**rplQ (Large ribosomal subunit protein bL17) in Helicobacter pylori**

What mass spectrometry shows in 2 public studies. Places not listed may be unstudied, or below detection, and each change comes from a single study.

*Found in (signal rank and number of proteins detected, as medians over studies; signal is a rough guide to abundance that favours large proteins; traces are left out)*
cultured cells: #170 of 1900 (2 studies, 110 to 220)

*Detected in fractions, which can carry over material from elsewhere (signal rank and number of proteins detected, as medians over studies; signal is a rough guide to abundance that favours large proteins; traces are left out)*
cultured cells, shaving supernatant: #64 of 800 (1 study)

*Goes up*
shaving supernatant of live Helicobacter pylori strain J99 cells; trypsin shaving vs no trypsin, 10 min, PFA-fixed cells: 2.3-fold (n=4)
shaving supernatant of live Helicobacter pylori strain J99 cells; trypsin shaving vs no trypsin, 30 min, PFA-fixed cells: 1.9-fold (n=4)